**Drosophila melanogaster Srp14 (Signal recognition particle 14 kDa protein)**

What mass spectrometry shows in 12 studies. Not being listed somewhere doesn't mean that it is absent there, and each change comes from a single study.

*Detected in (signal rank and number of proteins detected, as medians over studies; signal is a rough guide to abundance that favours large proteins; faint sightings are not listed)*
* larva  #1200 of 5100 (2 studies, 870 to 1400)
* prepupa  #1400 of 6900 (1 study)
* S2 cells (Drosophila melanogaster with Cricket paralysis virus)  #740 of 1400 (1 study)
* S2 cells  #760 of 1400 (1 study)
* testis  #1800 of 5700 (1 study)
* S2R+ cells  #2000 of 4200 (1 study)
* head  #3400 of 5300 (3 studies, 2300 to 3600)

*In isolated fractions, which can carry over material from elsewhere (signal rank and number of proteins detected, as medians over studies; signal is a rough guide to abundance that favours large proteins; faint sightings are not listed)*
* L2-4 cells, chromatin  #230 of 3400 (1 study)
* L2-4 cells, cytoplasm  #410 of 3300 (1 study)
* L2-4 cells, membranes  #570 of 3900 (1 study)
* embryo, nucleus  #560 of 3600 (1 study)
* L2-4 cells, final pellet  #670 of 3300 (1 study)
* L2-4 cells, soluble nuclear extract  #730 of 3800 (1 study)

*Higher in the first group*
* indirect flight muscles of adult Drosophila melanogaster; salm knockdown vs wild type: 3.2× (n=2)

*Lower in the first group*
* dissected guts of adult male Drosophila melanogaster; P. entomophila infection (6 h) vs uninfected: 1.7× (n=5)
* dissected guts of adult male Drosophila melanogaster; P. entomophila infection (16 h) vs uninfected: 1.5× (n=5)
* dissected guts of adult female Drosophila melanogaster; P. entomophila infection (16 h) vs uninfected: 1.6× (n=5)